**Tc00.1047053508323.60 – Centrin, putative in Trypanosoma cruzi**

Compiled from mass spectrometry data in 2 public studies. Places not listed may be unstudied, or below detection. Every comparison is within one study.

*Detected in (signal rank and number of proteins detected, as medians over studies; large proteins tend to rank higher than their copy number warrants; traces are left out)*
- amastigotes | rank 240 of 4700 (1 study)
- trypomastigotes | rank 240 of 3400 (1 study)
- cultured cells | rank 230 of 1900 (1 study)
- cultured cells | rank 250 of 1900 (1 study)
- epimastigotes | rank 780 of 7500 (1 study)

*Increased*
- amastigote vs epimastigote stage [Trypanosoma cruzi CL Brener parasites]: 2.9x (n=8)